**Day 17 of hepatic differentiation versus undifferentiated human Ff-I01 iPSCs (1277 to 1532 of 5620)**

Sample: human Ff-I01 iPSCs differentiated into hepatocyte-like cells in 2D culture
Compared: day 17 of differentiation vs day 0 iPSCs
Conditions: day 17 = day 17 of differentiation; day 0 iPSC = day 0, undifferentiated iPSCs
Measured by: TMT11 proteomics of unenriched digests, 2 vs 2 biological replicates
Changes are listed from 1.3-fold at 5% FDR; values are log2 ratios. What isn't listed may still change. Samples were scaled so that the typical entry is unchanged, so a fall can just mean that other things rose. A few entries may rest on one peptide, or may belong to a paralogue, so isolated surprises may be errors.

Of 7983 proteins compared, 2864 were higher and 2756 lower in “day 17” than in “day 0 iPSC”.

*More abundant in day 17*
Protein FAM162A (FAM162A) [F8W7Q4]  +3.1
Anion exchange protein 2 (SLC4A2) [P04920]  +3.1
Oxaloacetate tautomerase FAHD1, mitochondrial (FAHD1) [Q6P587]  +3.1
Cingulin (CGN) [Q9P2M7]  +3.1
Guanine nucleotide-exchange factor SEC12 (PREB) [Q9HCU5]  +3.1
Microfibril-associated glycoprotein 3 (MFAP3) [P55082]  +3.1
Collagen alpha-2(IV) chain (COL4A2) [P08572]  +3.1
Claudin (CLDN7) [K7EP40]  +3.1
Mitochondrial potassium channel ATP-binding subunit (ABCB8) [Q9NUT2]  +3.1
Golgin subfamily A member 5 (GOLGA5) [Q8TBA6]  +3.1
Keratinocyte-associated transmembrane protein 2 (KCT2) [Q8NC54]  +3.1
Transmembrane protein 179B (TMEM179B) [Q7Z7N9]  +3.1
Immediate early response 3-interacting protein 1 (IER3IP1) [Q9Y5U9]  +3.1
Carboxypeptidase E (CPE) [P16870]  +3.1
Prelamin-A/C (LMNA) [P02545]  +3.1
Thioredoxin-dependent peroxide reductase, mitochondrial (PRDX3) [P30048]  +3.1
Frizzled-4 (FZD4) [Q9ULV1]  +3.1
Calcium-independent phospholipase A2-gamma (PNPLA8) [J3KPL1]  +3.1
Ethanolaminephosphotransferase 1 (EPT1) [C9JAG1]  +3.1
Serpin H1 (SERPINH1) [P50454]  +3.1
Prostatic acid phosphatase (ACP3) [P15309]  +3.1
Calcium/calmodulin-dependent protein kinase type II subunit delta (CAMK2D) [D6R938]  +3.1
2-hydroxyacyl-CoA lyase 2 (ILVBL) [A1L0T0]  +3.1
Protein YIPF4 (YIPF4) [Q9BSR8]  +3.1
Transmembrane protein 214 (TMEM214) [Q6NUQ4]  +3.1
Heme oxygenase 1 (HMOX1) [P09601]  +3.1
Homeobox protein Nkx-2.8 (NKX2-8) [O15522]  +3.1
Golgi reassembly-stacking protein 1 (GORASP1) [Q9BQQ3]  +3.1
Transmembrane protein 192 (TMEM192) [Q8IY95]  +3.0
PDZ and LIM domain protein 2 (PDLIM2) [Q96JY6]  +3.0
Proton myo-inositol cotransporter (SLC2A13) [Q96QE2]  +3.0
Polypeptide N-acetylgalactosaminyltransferase 11 (GALNT11) [Q8NCW6]  +3.0
Transmembrane anterior posterior transformation protein 1 homolog (TAPT1) [Q6NXT6]  +3.0
7-dehydrocholesterol reductase (DHCR7) [Q9UBM7]  +3.0
Ubiquitin-like protein 3 (UBL3) [O95164]  +3.0
Aldo-keto reductase family 1 member D1 (AKR1D1) [P51857]  +3.0
LEM domain-containing protein 2 (LEMD2) [Q8NC56]  +3.0
Protein ELFN1 (ELFN1) [P0C7U0]  +3.0
Endoplasmic reticulum transmembrane helix translocase (ATP13A1) [Q9HD20]  +3.0
Galactocerebrosidase (GALC) [P54803]  +3.0
Synaptotagmin-like protein 5 (SYTL5) [Q8TDW5]  +3.0
Lysosomal cobalamin transport escort protein LMBD1 (LMBRD1) [Q9NUN5]  +3.0
Golgi resident protein GCP60 (ACBD3) [Q9H3P7]  +3.0
Transmembrane protein 115 (TMEM115) [Q12893]  +3.0
Sigma non-opioid intracellular receptor 1 (SIGMAR1) [Q99720]  +3.0
Anoctamin (ANO1) [E9PP68]  +3.0
cTAGE family member 5 (CTAGE5) [G3V599]  +3.0
Guanine nucleotide-binding protein subunit alpha-11 (GNA11) [P29992]  +3.0
Protein S100-A13 (S100A13) [Q99584]  +3.0
Sterol regulatory element-binding protein cleavage-activating protein (SCAP) [Q12770]  +3.0
Equilibrative nucleoside transporter 3 (SLC29A3) [Q9BZD2]  +3.0
Utrophin (UTRN) [P46939]  +3.0
ORM1-like protein 2 (ORMDL2) [Q53FV1]  +3.0
Putative pre-mRNA-splicing factor ATP-dependent RNA helicase DHX32 (DHX32) [Q7L7V1]  +3.0
Death-associated protein 1 (DAP) [P51397]  +3.0
NADH dehydrogenase [ubiquinone] 1 alpha subcomplex assembly factor 8 (NDUFAF8) [A1L188]  +3.0
E3 ubiquitin-protein ligase SH3RF2 (SH3RF2) [Q8TEC5]  +3.0
Reticulocalbin-3 (RCN3) [Q96D15]  +3.0
Mitochondrial antiviral-signaling protein (MAVS) [Q7Z434]  +3.0
Short-chain dehydrogenase/reductase 3 (DHRS3) [O75911]  +3.0
Protein sel-1 homolog 1 (SEL1L) [Q9UBV2]  +3.0
Laminin subunit beta-1 (LAMB1) [G3XAI2]  +3.0
Rab11 family-interacting protein 5 (RAB11FIP5) [Q9BXF6]  +3.0
Golgi membrane protein 1 (GOLM1) [Q8NBJ4]  +3.0
Consortin (CNST) [Q6PJW8]  +3.0
CAAX prenyl protease 1 homolog (ZMPSTE24) [O75844]  +3.0
ATP-binding cassette sub-family D member 3 (ABCD3) [E7EUE1]  +3.0
Serologically defined colon cancer antigen 8 (SDCCAG8) [Q86SQ7]  +3.0
Tetratricopeptide repeat protein 13 (TTC13) [Q8NBP0]  +3.0
PAT complex subunit CCDC47 (CCDC47) [Q96A33]  +3.0
Membrane cofactor protein (CD46) [P15529]  +3.0
Serine hydrolase BPHL (BPHL) [Q86WA6]  +3.0
Vesicle-associated membrane protein 8 (VAMP8) [Q9BV40]  +3.0
Malectin (MLEC) [Q14165]  +3.0
Electron transfer flavoprotein subunit beta (ETFB) [P38117]  +3.0
Protein cordon-bleu (COBL) [O75128]  +3.0
Lysosome-associated membrane glycoprotein 1 (LAMP1) [P11279]  +3.0
Long-chain fatty acid transport protein 4 (SLC27A4) [Q6P1M0]  +3.0
Acetyl-coenzyme A transporter 1 (SLC33A1) [O00400]  +3.0
Serine protease HTRA2, mitochondrial (HTRA2) [O43464]  +3.0
Epidermal growth factor receptor kinase substrate 8-like protein 2 (EPS8L2) [Q9H6S3]  +3.0
Mitochondrial dicarboxylate carrier (SLC25A10) [Q9UBX3]  +3.0
Pigment epithelium-derived factor (SERPINF1) [P36955]  +3.0
Heat shock 70 kDa protein 12A (HSPA12A) [O43301]  +3.0
Torsin-1A-interacting protein 1 (TOR1AIP1) [Q5JTV8]  +3.0
UDP-N-acetylglucosamine transferase subunit ALG13 (ALG13) [Q9NP73]  +3.0
Left-right determination factor 2 (LEFTY2) [O00292]  +3.0
Disabled homolog 2 (DAB2) [P98082]  +2.9
PRA1 family protein 3 (ARL6IP5) [O75915]  +2.9
Protein sidekick-2 (SDK2) [Q58EX2]  +2.9
Protein kish-B (TMEM167B) [Q9NRX6]  +2.9
Lanosterol 14-alpha demethylase (CYP51A1) [Q16850]  +2.9
Vesicle transport protein GOT1B (GOLT1B) [G3V1U5]  +2.9
Baculoviral IAP repeat-containing protein 1 (NAIP) [E7EQW0]  +2.9
Prosaposin (PSAP) [B1AVU8]  +2.9
Trifunctional enzyme subunit alpha, mitochondrial (HADHA) [P40939]  +2.9
Transmembrane 9 superfamily member 4 (TM9SF4) [Q92544]  +2.9
Dolichol kinase (DOLK) [Q9UPQ8]  +2.9
Probable glutathione peroxidase 8 (GPX8) [Q8TED1]  +2.9
Protein YIPF3 (YIPF3) [E7EQR8]  +2.9
Transmembrane and ubiquitin-like domain-containing protein 1 (TMUB1) [C9JE12]  +2.9
Mitochondrial glutamate carrier 1 (SLC25A22) [Q9H936]  +2.9
Proprotein convertase subtilisin/kexin type 5 (PCSK5) [Q92824]  +2.9
ATP-binding cassette sub-family C member 2 (ABCC2) [Q92887]  +2.9
Sterol regulatory element-binding protein 1 (SREBF1) [B5MD58]  +2.9
Procollagen-lysine,2-oxoglutarate 5-dioxygenase 1 (PLOD1) [Q02809]  +2.9
CDGSH iron-sulfur domain-containing protein 2 (CISD2) [Q8N5K1]  +2.9
Major prion protein (PRNP) [A2A2V1]  +2.9
Ferroptosis suppressor protein 1 (AIFM2) [Q9BRQ8]  +2.9
Rho-related GTP-binding protein RhoC (RHOC) [Q5JR08]  +2.9
Catenin beta-1 (CTNNB1) [P35222]  +2.9
Macrophage colony-stimulating factor 1 (CSF1) [E9PJA2]  +2.9
Fibronectin type-III domain-containing protein 3A (FNDC3A) [Q9Y2H6]  +2.9
Melanotransferrin (MELTF) [P08582]  +2.9
Transmembrane emp24 domain-containing protein 9 (TMED9) [Q9BVK6]  +2.9
Rho guanine nucleotide exchange factor 26 (ARHGEF26) [Q96DR7]  +2.9
N-acetylgalactosamine-6-sulfatase (GALNS) [P34059]  +2.9
Receptor-type tyrosine-protein phosphatase F (PTPRF) [P10586]  +2.9
Acyl-CoA (8-3)-desaturase (FADS1) [O60427]  +2.9
Endonuclease G, mitochondrial (ENDOG) [Q14249]  +2.9
Stearoyl-CoA desaturase 5 (SCD5) [Q86SK9]  +2.9
Vesicle transport protein USE1 (USE1) [Q9NZ43]  +2.9
UDP-glucuronosyltransferase 3A2 (UGT3A2) [Q3SY77]  +2.9
Dolichyl-diphosphooligosaccharide--protein glycosyltransferase subunit 1 (RPN1) [P04843]  +2.9
Protein THEM6 (THEM6) [Q8WUY1]  +2.9
Protein CLN8 (CLN8) [Q9UBY8]  +2.9
Low-density lipoprotein receptor-related protein 2 (LRP2) [P98164]  +2.9
Coiled-coil domain-containing protein 40 (CCDC40) [Q4G0X9]  +2.9

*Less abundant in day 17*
FLYWCH family member 2 (FLYWCH2) [Q96CP2]  -2.5
Elongation factor-like GTPase 1 (EFL1) [Q7Z2Z2]  -2.5
Transport and Golgi organization protein 6 homolog (TANGO6) [Q9C0B7]  -2.5
Cyclin-A2 (CCNA2) [P20248]  -2.5
Protein-lysine N-methyltransferase SMYD4 (SMYD4) [Q8IYR2]  -2.5
Brefeldin A-inhibited guanine nucleotide-exchange protein 3 (ARFGEF3) [Q5TH69]  -2.5
Ran-binding protein 3 (RANBP3) [B7Z7F3]  -2.5
SRSF protein kinase 1 (SRPK1) [Q96SB4]  -2.5
GSK3B-interacting protein (GSKIP) [Q9P0R6]  -2.5
Spermine synthase (SMS) [P52788]  -2.5
O-acetyl-ADP-ribose deacetylase 1 (OARD1) [C9JNE2]  -2.5
Zinc finger C4H2 domain-containing protein (ZC4H2) [Q9NQZ6]  -2.5
DnaJ homolog subfamily B member 5 (DNAJB5) [J3KNR7]  -2.5
Grancalcin (GCA) [H7BXD5]  -2.4
Pericentriolar material 1 protein (PCM1) [Q15154]  -2.4
Y-box-binding protein 3 (YBX3) [P16989]  -2.4
Protein ecdysoneless homolog (ECD) [O95905]  -2.4
BRCA1-associated RING domain protein 1 (BARD1) [E7EUI3]  -2.4
Tyrosine-protein kinase ABL2 (ABL2) [P42684]  -2.4
YTH domain-containing family protein 2 (YTHDF2) [Q9Y5A9]  -2.4
Rho GTPase-activating protein 4 (ARHGAP4) [E7EQN5]  -2.4
Eukaryotic translation elongation factor 1 epsilon-1 (EEF1E1) [O43324]  -2.4
Thymocyte nuclear protein 1 (THYN1) [Q9P016]  -2.4
TBC1 domain family member 15 (TBC1D15) [Q8TC07]  -2.4
Eukaryotic translation initiation factor 1b (EIF1B) [O60739]  -2.4
NudC domain-containing protein 1 (NUDCD1) [Q96RS6]  -2.4
Protein NDRG3 (NDRG3) [Q9UGV2]  -2.4
Tetratricopeptide repeat protein 12 (TTC12) [J3KR69]  -2.4
Ubiquitin-conjugating enzyme E2 D3 (UBE2D3) [P61077]  -2.4
Anillin (ANLN) [Q9NQW6]  -2.4
RNA-binding protein with multiple splicing 2 (RBPMS2) [Q6ZRY4]  -2.4
Kelch domain-containing protein 4 (KLHDC4) [Q8TBB5]  -2.4
Acidic leucine-rich nuclear phosphoprotein 32 family member B (ANP32B) [Q92688]  -2.4
Eukaryotic peptide chain release factor subunit 1 (ETF1) [P62495]  -2.4
Prefoldin subunit 5 (PFDN5) [Q99471]  -2.4
RNA-binding protein NOB1 (NOB1) [Q9ULX3]  -2.4
Histone deacetylase 4 (HDAC4) [F5H5W4]  -2.4
14-3-3 protein beta/alpha (YWHAB) [P31946]  -2.4
tRNA-splicing endonuclease subunit Sen15 (TSEN15) [Q8WW01]  -2.4
Ubiquitin-conjugating enzyme E2 N (UBE2N) [P61088]  -2.4
2-(3-amino-3-carboxypropyl)histidine synthase subunit 2 (DPH2) [Q9BQC3]  -2.4
Poly(A) polymerase alpha (PAPOLA) [G3XAH6]  -2.4
Protein phosphatase inhibitor 2 (PPP1R2) [P41236]  -2.4
Dynein light chain 1, axonemal (DNAL1) [G3V2M0]  -2.4
Proteasomal ATPase-associated factor 1 (PAAF1) [Q9BRP4]  -2.4
Centrosomal protein of 41 kDa (CEP41) [Q9BYV8]  -2.4
Adenosylhomocysteinase (AHCY) [P23526]  -2.4
Putative RNA-binding protein Luc7-like 1 (LUC7L) [Q9NQ29]  -2.4
Phosphatidylinositol-3,5-bisphosphate 3-phosphatase MTMR14 (MTMR14) [Q8NCE2]  -2.4
Non-structural maintenance of chromosomes element 3 homolog (NSMCE3) [Q96MG7]  -2.4
Ubiquitin-like modifier-activating enzyme 1 (UBA1) [P22314]  -2.4
Tripeptidyl-peptidase 2 (TPP2) [Q5VZU9]  -2.4
Origin recognition complex subunit 3 (ORC3) [Q9UBD5]  -2.4
Thioredoxin domain-containing protein 9 (TXNDC9) [O14530]  -2.4
Pseudouridylate synthase RPUSD2 (RPUSD2) [Q8IZ73]  -2.4
Eukaryotic peptide chain release factor GTP-binding subunit ERF3A (GSPT1) [P15170]  -2.4
Prostamide/prostaglandin F synthase (PRXL2B) [Q8TBF2]  -2.4
Protein cereblon (CRBN) [J3QT87]  -2.4
MOB kinase activator 1B (MOB1B) [Q7L9L4]  -2.4
Sortilin-related receptor (SORL1) [Q92673]  -2.4
U6 snRNA-associated Sm-like protein LSm1 (LSM1) [O15116]  -2.4
Eukaryotic peptide chain release factor GTP-binding subunit ERF3B (GSPT2) [Q8IYD1]  -2.4
RWD domain-containing protein 4 (RWDD4) [K4DI92]  -2.4
DNA polymerase (POLE) [F5H1D6]  -2.4
Fatty acid-binding protein, brain (FABP7) [O15540]  -2.4
Serine dehydratase-like (SDSL) [Q96GA7]  -2.4
Kinesin-like protein KIFC1 (KIFC1) [Q9BW19]  -2.4
N-alpha-acetyltransferase 20 (NAA20) [P61599]  -2.4
Midasin (MDN1) [Q9NU22]  -2.4
Prefoldin subunit 1 (PFDN1) [O60925]  -2.4
R3H domain-containing protein 1 (R3HDM1) [Q15032]  -2.4
Tetratricopeptide repeat protein 27 (TTC27) [Q6P3X3]  -2.4
Protein farnesyltransferase subunit beta (CHURC1-FNTB) [B4DL54]  -2.4
Lysine-specific demethylase 3B (KDM3B) [Q7LBC6]  -2.4
ADP-ribosylation factor-like protein 3 (ARL3) [P36405]  -2.4
T-complex protein 1 subunit theta (CCT8) [P50990]  -2.4
B-cell CLL/lymphoma 9 protein (BCL9) [O00512]  -2.4
Homeobox protein TGIF1 (TGIF1) [Q15583]  -2.4
Ubiquitin-associated domain-containing protein 1 (UBAC1) [Q9BSL1]  -2.4
STE20/SPS1-related proline-alanine-rich protein kinase (STK39) [Q9UEW8]  -2.4
DNA mismatch repair protein Msh2 (MSH2) [P43246]  -2.4
Proteasome-associated protein ECM29 homolog (KIAA0368) [J3KN16]  -2.4
ADP-ribosylhydrolase ARH1 (ADPRH) [P54922]  -2.4
Proteasome activator complex subunit 2 (PSME2) [Q9UL46]  -2.4
Alanyl-tRNA editing protein Aarsd1 (AARSD1) [Q9BTE6]  -2.4
Telomere-associated protein RIF1 (RIF1) [Q5UIP0]  -2.4
Ubiquitin-conjugating enzyme E2 Q1 (UBE2Q1) [Q7Z7E8]  -2.4
Tubulin beta-4B chain (TUBB4B) [P68371]  -2.3
Microtubule-associated protein RP/EB family member 2 (MAPRE2) [Q15555]  -2.3
Proline/serine-rich coiled-coil protein 1 (PSRC1) [Q5T2Z1]  -2.3
Prefoldin subunit 3 (VBP1) [P61758]  -2.3
E3 ubiquitin-protein ligase TRIM65 (TRIM65) [Q6PJ69]  -2.3
Chromatin accessibility complex protein 1 (CHRAC1) [Q9NRG0]  -2.3
Protein FAN (NSMAF) [Q92636]  -2.3
Protein arginine N-methyltransferase 5 (PRMT5) [O14744]  -2.3
Chromosome transmission fidelity protein 18 homolog (CHTF18) [Q8WVB6]  -2.3
Enolase-phosphatase E1 (ENOPH1) [Q9UHY7]  -2.3
Phosphorylase b kinase regulatory subunit alpha, skeletal muscle isoform (PHKA1) [A6NMN0]  -2.3
DNA mismatch repair protein Msh3 (MSH3) [P20585]  -2.3
COP9 signalosome complex subunit 5 (COPS5) [Q92905]  -2.3
Dynein light chain Tctex-type 1 (DYNLT1) [P63172]  -2.3
Protein arginine N-methyltransferase 3 (PRMT3) [O60678]  -2.3
Vang-like protein 2 (VANGL2) [Q9ULK5]  -2.3
Fanconi anemia group A protein (FANCA) [H3BRT6]  -2.3
Protein FAM118B (FAM118B) [E9PMJ2]  -2.3
Small glutamine-rich tetratricopeptide repeat-containing protein alpha (SGTA) [O43765]  -2.3
THUMP domain-containing protein 1 (THUMPD1) [Q9NXG2]  -2.3
Thimet oligopeptidase (THOP1) [P52888]  -2.3
Sentrin-specific protease 8 (SENP8) [Q96LD8]  -2.3
Peroxynitrite isomerase THAP4 (THAP4) [Q8WY91]  -2.3
Cytosolic non-specific dipeptidase (CNDP2) [Q96KP4]  -2.3
ERI1 exoribonuclease 3 (PRNPIP) [B4DEX5]  -2.3
Glutathione S-transferase Mu 1 (GSTM1) [P09488]  -2.3
DNA repair and recombination protein RAD54B (RAD54B) [Q9Y620]  -2.3
Rab-like protein 2B (RABL2B) [Q9UNT1]  -2.3
Type 2 phosphatidylinositol 4,5-bisphosphate 4-phosphatase (TMEM55A) [E5RIY0]  -2.3
Serine/threonine-protein phosphatase 4 regulatory subunit 3B (PPP4R3B) [Q5MIZ7]  -2.3
Nestin (NES) [P48681]  -2.3
Glypican-4 (GPC4) [O75487]  -2.3
Alpha-endosulfine (ENSA) [A6NMQ3]  -2.3
Carbonyl reductase [NADPH] 1 (CBR1) [P16152]  -2.3
Ubiquitin carboxyl-terminal hydrolase 4 (USP4) [Q13107]  -2.3
DnaJ homolog subfamily A member 2 (DNAJA2) [O60884]  -2.3
Serine/threonine-protein kinase tousled-like 1 (TLK1) [Q9UKI8]  -2.3
Zinc finger protein 330 (ZNF330) [Q9Y3S2]  -2.3
Rap1 GTPase-GDP dissociation stimulator 1 (RAP1GDS1) [P52306]  -2.3
Serine/threonine-protein kinase VRK1 (VRK1) [Q99986]  -2.3
HAUS augmin-like complex subunit 3 (HAUS3) [Q68CZ6]  -2.3